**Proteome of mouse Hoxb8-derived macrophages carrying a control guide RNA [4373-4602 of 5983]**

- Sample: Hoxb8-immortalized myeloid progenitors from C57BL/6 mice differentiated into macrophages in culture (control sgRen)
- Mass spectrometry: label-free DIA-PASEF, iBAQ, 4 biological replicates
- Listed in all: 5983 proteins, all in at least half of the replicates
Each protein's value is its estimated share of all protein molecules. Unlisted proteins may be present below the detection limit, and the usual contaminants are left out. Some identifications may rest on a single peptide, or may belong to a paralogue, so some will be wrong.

| Gene name | Protein name | Amount (ppm) |
| --- | --- | --- |
| Clasp2 | CLIP associating protein 2 | 7.4 |
| C3 | Complement C3 | 7.4 |
| Oas2 | 2'-5'-oligoadenylate synthase 2 | 7.3 |
| Rpf1 | Ribosome production factor 1 | 7.3 |
| Crtc3 | CREB-regulated transcription coactivator 3 | 7.3 |
| Mtmr10 | Myotubularin-related protein 10 | 7.3 |
| Gpn3 | GPN-loop GTPase 3 | 7.3 |
| Ern1 | Serine/threonine-protein kinase/endoribonuclease IRE1 | 7.3 |
| Kif1c | Kinesin-like protein KIF1C | 7.3 |
| Hdac8 | Histone deacetylase 8 | 7.3 |
| Kif11 | Kinesin-like protein KIF11 | 7.3 |
| Kntc1 | Kinetochore-associated protein 1 | 7.3 |
| Ttc7b | Tetratricopeptide repeat protein 7B | 7.3 |
| Arl15 | ADP-ribosylation factor-like protein 15 | 7.2 |
| Ogfod3 | 2-oxoglutarate and iron-dependent oxygenase domain-containing protein 3 | 7.2 |
| Ppan | Suppressor of SWI4 1 homolog | 7.2 |
| Fcho1 | F-BAR domain only protein 1 | 7.2 |
| Inpp5k | Inositol polyphosphate 5-phosphatase K | 7.2 |
| Ndufb2 | NADH dehydrogenase [ubiquinone] 1 beta subcomplex subunit 2, mitochondrial | 7.2 |
| Cep43 | Centrosomal protein 43 | 7.2 |
| Ints15 | Integrator complex subunit 15 | 7.2 |
| Dido1 | Death-inducer obliterator 1 | 7.2 |
| Aars2 | Alanine--tRNA ligase, mitochondrial | 7.2 |
| Xrcc1 | DNA repair protein XRCC1 | 7.2 |
| Xiap | E3 ubiquitin-protein ligase XIAP | 7.2 |
| Ezh2 | Histone-lysine N-methyltransferase EZH2 | 7.2 |
| Nol10 | Nucleolar protein 10 | 7.2 |
| Itpk1 | Inositol-tetrakisphosphate 1-kinase | 7.2 |
| Arhgap27 | Rho GTPase-activating protein 27 | 7.2 |
| Zfyve19 | Abscission/NoCut checkpoint regulator | 7.2 |
| Pop7 | Ribonuclease P protein subunit p20 | 7.2 |
| Junb | Transcription factor JunB | 7.2 |
| Sema4d | Semaphorin-4D | 7.2 |
| Gch1 | GTP cyclohydrolase 1 | 7.2 |
| Ipo8 | Importin-8 | 7.2 |
| Ubr5 | Ubiquitin protein ligase E3 component n-recognin 5 | 7.2 |
| Mios | GATOR2 complex protein MIOS | 7.2 |
| Ankib1 | Ankyrin repeat and IBR domain-containing protein 1 | 7.1 |
| Elp5 | Elongator complex protein 5 | 7.1 |
| Eno3 | Beta-enolase | 7.1 |
| Rpain | RPA-interacting protein | 7.1 |
| Scarb1 | Scavenger receptor class B member 1 | 7.1 |
| Pigh | Phosphatidylinositol N-acetylglucosaminyltransferase subunit H | 7.1 |
| Tapt1 | Transmembrane anterior posterior transformation protein 1 | 7.1 |
| Ncor1 | Nuclear receptor co-repressor 1 | 7.1 |
| Brd3 | Bromodomain-containing protein 3 | 7.1 |
| Nopchap1 | NOP protein chaperone 1 | 7.1 |
| Rin2 | Ras and Rab interactor 2 | 7.1 |
| Hltf | Helicase-like transcription factor | 7.1 |
| Rhoj | Rho-related GTP-binding protein RhoJ | 7 |
| Tsc1 | Hamartin | 7 |
| Tpk1 | Thiamine pyrophosphokinase 1 | 7 |
| Irf7 | Interferon regulatory factor 7 | 7 |
| Inpp5j | Phosphatidylinositol 4,5-bisphosphate 5-phosphatase A | 7 |
| Fam118b | Protein FAM118B | 7 |
| Ap4s1 | AP-4 complex subunit sigma-1 | 7 |
| Fbxw17 | F-box and WD-40 domain protein 17 | 6.9 |
| Maged1 | Melanoma-associated antigen D1 | 6.9 |
| Q5EBG8 | Uncharacterized protein C1orf50 homolog | 6.9 |
| Nf1 | Neurofibromin | 6.9 |
| Mzt2 | Mitotic-spindle organizing protein 2 | 6.9 |
| Zfand5 | AN1-type zinc finger protein 5 | 6.9 |
| Rsbn1 | Lysine-specific demethylase 9 | 6.9 |
| Als2 | Alsin | 6.9 |
| Pclaf | PCNA-associated factor | 6.9 |
| Plekha3 | Pleckstrin homology domain-containing family A member 3 | 6.9 |
| Trit1 | tRNA dimethylallyltransferase | 6.9 |
| Dgat1 | Diacylglycerol O-acyltransferase 1 | 6.9 |
| Irf2bp1 | Interferon regulatory factor 2-binding protein 1 | 6.9 |
| Tm2d2 | TM2 domain-containing protein 2 | 6.9 |
| Prepl | Prolyl endopeptidase-like | 6.9 |
| Pi4k2b | Phosphatidylinositol 4-kinase type 2-beta | 6.8 |
| Nhsl2 | NHS-like protein 2 | 6.8 |
| Chaf1a | Chromatin assembly factor 1 subunit A | 6.8 |
| Guca2a | Guanylin | 6.8 |
| Csf2rb2 | Interleukin-3 receptor class 2 subunit beta | 6.8 |
| Ddx31 | ATP-dependent DNA helicase DDX31 | 6.8 |
| Med1 | Mediator of RNA polymerase II transcription subunit 1 | 6.8 |
| Foxred1 | FAD-dependent oxidoreductase domain-containing protein 1 | 6.8 |
| Nsmce3 | Non-structural maintenance of chromosomes element 3 homolog | 6.8 |
| Med14 | Mediator of RNA polymerase II transcription subunit 14 | 6.8 |
| Taf5 | TATA-box binding protein associated factor 5 | 6.8 |
| Tut1 | Speckle targeted PIP5K1A-regulated poly(A) polymerase | 6.8 |
| Tmem154 | Transmembrane protein 154 | 6.8 |
| Tbc1d7 | TBC1 domain family member 7 | 6.8 |
| Alg11 | GDP-Man:Man(3)GlcNAc(2)-PP-Dol alpha-1,2-mannosyltransferase | 6.8 |
| Iqgap3 | IQ motif containing GTPase activating protein 3 | 6.8 |
| Alg14 | UDP-N-acetylglucosamine transferase subunit ALG14 | 6.7 |
| Poc5 | Centrosomal protein POC5 | 6.7 |
| Mib1 | E3 ubiquitin-protein ligase MIB1 | 6.7 |
| Chaf1b | Chromatin assembly factor 1 subunit B | 6.7 |
| Zfx | Zinc finger X-chromosomal protein | 6.7 |
| Phf11 | PHD finger protein 11 | 6.7 |
| Smarcad1 | SWI/SNF-related matrix-associated actin-dependent regulator of chromatin subfamily A containing DEAD/H box 1 | 6.7 |
| Tab2 | TGF-beta-activated kinase 1 and MAP3K7-binding protein 2 | 6.7 |
| Alox5 | Polyunsaturated fatty acid 5-lipoxygenase | 6.7 |
| Arid2 | AT-rich interactive domain-containing protein 2 | 6.7 |
| Phospho1 | Phosphoethanolamine/phosphocholine phosphatase | 6.7 |
| Krit1 | Krev interaction trapped protein 1 | 6.7 |
| Rmdn2 | Regulator of microtubule dynamics protein 2 | 6.7 |
| Slc16a1 | Monocarboxylate transporter 1 | 6.6 |
| Stard4 | StAR-related lipid transfer (START) domain containing 4 | 6.6 |
| Rnf41 | E3 ubiquitin-protein ligase NRDP1 | 6.6 |
| Atf3 | Cyclic AMP-dependent transcription factor ATF-3 | 6.6 |
| Mettl21A | Protein N-lysine methyltransferase METTL21A | 6.6 |
| Rb1 | Retinoblastoma-associated protein | 6.6 |
| Gle1 | mRNA export factor GLE1 | 6.6 |
| Alg8 | Dolichyl pyrophosphate Glc1Man9GlcNAc2 alpha-1,3-glucosyltransferase | 6.6 |
| Polr1e | DNA-directed RNA polymerase I subunit RPA49 | 6.6 |
| Ankrd28 | Serine/threonine-protein phosphatase 6 regulatory ankyrin repeat subunit A | 6.6 |
| Spin1 | Spindlin-1 | 6.6 |
| Gpt2 | Alanine aminotransferase 2 | 6.6 |
| Elp6 | Elongator complex protein 6 | 6.5 |
| Rangrf | Ran guanine nucleotide release factor | 6.5 |
| Pik3r5 | Phosphoinositide 3-kinase regulatory subunit 5 | 6.5 |
| Prmt7 | Protein arginine N-methyltransferase 7 | 6.5 |
| Rbmx2 | RNA-binding motif protein, X-linked 2 | 6.5 |
| Abca3 | Phospholipid-transporting ATPase ABCA3 | 6.5 |
| Kiaa0319l | Dyslexia-associated protein KIAA0319-like protein | 6.5 |
| Dicer1 | Endoribonuclease Dicer | 6.5 |
| Taf5l | TAF5-like RNA polymerase II p300/CBP-associated factor-associated factor 65 kDa subunit 5L | 6.5 |
| Mief1 | Mitochondrial dynamics protein MID51 | 6.5 |
| Ocrl | Inositol polyphosphate 5-phosphatase OCRL | 6.5 |
| Atg2a | Autophagy-related protein 2 homolog A | 6.5 |
| Mtmr2 | Phosphatidylinositol-3,5-bisphosphate 3-phosphatase MTMR2 | 6.5 |
| Kdm2a | Lysine-specific demethylase 2A | 6.5 |
| Map4k1 | Mitogen-activated protein kinase kinase kinase kinase 1 | 6.5 |
| Fbxw11 | F-box/WD repeat-containing protein 11 | 6.5 |
| Dus2 | tRNA-dihydrouridine(20) synthase [NAD(P)+]-like | 6.4 |
| Nrros | Transforming growth factor beta activator LRRC33 | 6.4 |
| Agpat3 | 1-acyl-sn-glycerol-3-phosphate acyltransferase gamma | 6.4 |
| Kin | DNA/RNA-binding protein KIN17 | 6.4 |
| Tdg | G/T mismatch-specific thymine DNA glycosylase | 6.4 |
| Fut11 | GDP-fucose protein O-fucosyltransferase 4 | 6.4 |
| Itgb7 | Integrin beta-7 | 6.4 |
| Utp20 | UTP20 small subunit processome component | 6.4 |
| N4bp2l1 | NEDD4-binding protein 2-like 1 | 6.4 |
| Mreg | Melanoregulin | 6.4 |
| Wfdc17 | Activated macrophage/microglia WAP domain protein | 6.4 |
| Dstyk | Dual serine/threonine and tyrosine protein kinase | 6.4 |
| Rbm6 | RNA binding motif protein 6 | 6.4 |
| Ap3m2 | AP-3 complex subunit mu-2 | 6.4 |
| Atg2b | Autophagy-related protein 2 homolog B | 6.4 |
| Cnot6l | CCR4-NOT transcription complex subunit 6-like | 6.3 |
| Tmem259 | Membralin | 6.3 |
| Slc25a16 | Solute carrier family 25 member 16 | 6.3 |
| Haus8 | HAUS augmin-like complex subunit 8 | 6.3 |
| Ints8 | Integrator complex subunit 8 | 6.3 |
| Gpcpd1 | Glycerophosphocholine phosphodiesterase GPCPD1 | 6.3 |
| Ccdc32 | Coiled-coil domain containing 32 | 6.3 |
| Parp2 | Poly [ADP-ribose] polymerase 2 | 6.3 |
| Gtf3c1 | General transcription factor 3C polypeptide 1 | 6.3 |
| Hirip3 | HIRA-interacting protein 3 | 6.3 |
| Tiam1 | T cell lymphoma invasion and metastasis 1 | 6.3 |
| Q8K039 | Uncharacterized protein KIAA1143 homolog | 6.3 |
| Taok1 | Serine/threonine-protein kinase TAO1 | 6.3 |
| Ap4m1 | AP-4 complex subunit mu-1 | 6.3 |
| Rcc1l | RCC1-like G exchanging factor-like protein | 6.3 |
| Dnajc17 | DnaJ homolog subfamily C member 17 | 6.3 |
| Ireb2 | Iron-responsive element-binding protein 2 | 6.3 |
| Aplp2 | Amyloid beta (A4) precursor-like protein 2 | 6.2 |
| Stk11 | Serine/threonine-protein kinase STK11 | 6.2 |
| Dtd2 | D-aminoacyl-tRNA deacylase 2 | 6.2 |
| Ankrd46 | Ankyrin repeat domain-containing protein 46 | 6.2 |
| Pdp2 | [Pyruvate dehydrogenase [acetyl-transferring]]-phosphatase 2, mitochondrial | 6.2 |
| Rcor3 | REST corepressor 3 | 6.2 |
| Casp2 | Caspase-2 | 6.2 |
| Tmtc3 | dolichyl-phosphate-mannose--protein mannosyltransferase | 6.2 |
| Trappc2b | RIKEN cDNA 0610009B22 gene | 6.2 |
| Pan3 | PAN2-PAN3 deadenylation complex subunit Pan3 | 6.2 |
| Tmf1 | TATA element modulatory factor | 6.2 |
| Arl5a | ADP-ribosylation factor-like protein 5A | 6.2 |
| Chn2 | Chimaerin | 6.2 |
| Dph1 | 2-(3-amino-3-carboxypropyl)histidine synthase subunit 1 | 6.2 |
| Med24 | Mediator of RNA polymerase II transcription subunit 24 | 6.2 |
| Slc25a15 | Mitochondrial ornithine transporter 1 | 6.2 |
| Spc25 | Kinetochore protein Spc25 | 6.2 |
| Mrm1 | rRNA methyltransferase 1, mitochondrial | 6.2 |
| Hkdc1 | Hexokinase HKDC1 | 6.2 |
| Gid4 | Glucose-induced degradation protein 4 homolog | 6.1 |
| Nbn | Nibrin | 6.1 |
| Slc38a9 | Neutral amino acid transporter 9 | 6.1 |
| Smim26 | Gene model 561, (NCBI) | 6.1 |
| Melk | Maternal embryonic leucine zipper kinase | 6.1 |
| Dph7 | Diphthine methyltransferase | 6.1 |
| Alg9 | Alpha-1,2-mannosyltransferase ALG9 | 6.1 |
| Oas1g | 2'-5' oligoadenylate synthase | 6.1 |
| Neil1 | Endonuclease 8-like 1 | 6.1 |
| Rgl2 | Ral guanine nucleotide dissociation stimulator-like 2 | 6.1 |
| Cfap20 | Cilia- and flagella-associated protein 20 | 6.1 |
| Fam210a | Protein FAM210A | 6.1 |
| Rhbdf2 | Inactive rhomboid protein 2 | 6.1 |
| Csgalnact2 | Chondroitin sulfate N-acetylgalactosaminyltransferase 2 | 6.1 |
| Znf511 | Zinc finger protein 511 | 6.1 |
| Dnajc21 | DnaJ homolog subfamily C member 21 | 6.1 |
| Zcchc17 | Zinc finger CCHC domain-containing protein 17 | 6.1 |
| Gng10 | Guanine nucleotide-binding protein G(I)/G(S)/G(O) subunit gamma-10 | 6.1 |
| Polr1a | DNA-directed RNA polymerase I subunit RPA1 | 6 |
| Dgkq | Diacylglycerol kinase theta | 6 |
| Sfswap | Splicing factor, suppressor of white-apricot homolog | 6 |
| Trim35 | Tripartite motif-containing 35 | 6 |
| Slc29a3 | Equilibrative nucleoside transporter 3 | 6 |
| Sipa1l1 | Signal-induced proliferation-associated 1-like protein 1 | 6 |
| Airim | AFG2-interacting ribosome maturation factor | 6 |
| Dhx37 | RNA helicase | 6 |
| Med27 | Mediator of RNA polymerase II transcription subunit 27 | 6 |
| Itga1 | Integrin alpha-1 | 6 |
| Med9 | Mediator of RNA polymerase II transcription subunit 9 | 6 |
| Wipi2 | WD repeat domain phosphoinositide-interacting protein 2 | 6 |
| Map2k5 | Dual specificity mitogen-activated protein kinase kinase 5 | 6 |
| Cab39l | Calcium-binding protein 39-like | 6 |
| Triobp | TRIO and F-actin-binding protein | 6 |
| Gemin4 | Gem (Nuclear organelle) associated protein 4 | 6 |
| Cdk19 | Cyclin-dependent kinase 19 | 6 |
| Ppp2r5b | Serine/threonine-protein phosphatase 2A 56 kDa regulatory subunit beta isoform | 6 |
| Tsc22d2 | TSC22 domain family protein 2 | 6 |
| Gatb | Glutamyl-tRNA(Gln) amidotransferase subunit B, mitochondrial | 6 |
| Clip2 | CAP-Gly domain-containing linker protein 2 | 5.9 |
| Brms1 | Breast cancer metastasis-suppressor 1 homolog | 5.9 |
| Mtif3 | Translation initiation factor IF-3, mitochondrial | 5.9 |
| Slc7a1 | High affinity cationic amino acid transporter 1 | 5.9 |
| Top3b | DNA topoisomerase 3-beta-1 | 5.9 |
| Nudt13 | NAD(P)H pyrophosphatase NUDT13, mitochondrial | 5.9 |
| Mt-Cyb | Cytochrome b | 5.9 |
| Prr14 | Proline-rich protein 14 | 5.9 |
| Nudt8 | Mitochondrial coenzyme A diphosphatase NUDT8 | 5.9 |
| Arhgap6 | Rho GTPase-activating protein 6 | 5.9 |
| Nsun6 | tRNA (cytosine(72)-C(5))-methyltransferase NSUN6 | 5.9 |
| Dgcr8 | Microprocessor complex subunit DGCR8 | 5.9 |
| Srd5a3 | Polyprenal reductase | 5.9 |